## Pseudomonas aeruginosa cobL, Precorrin-6Y C(5,15)-methyltransferase [decarboxylating]

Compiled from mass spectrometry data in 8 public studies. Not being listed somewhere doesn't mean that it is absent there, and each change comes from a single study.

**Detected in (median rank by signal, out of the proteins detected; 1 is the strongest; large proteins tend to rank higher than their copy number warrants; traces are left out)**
* cultured cells	#1800 of 3800 (7 studies, 1700 to 2500)
* cultured cells (Pseudomonas aeruginosa with Pseudomonas phage WCHPA-P1)	#1800 of 3400 (1 study)
* cultured cells (Pseudomonas aeruginosa with Pseudomonas phage phiKZ)	#1900 of 3300 (1 study)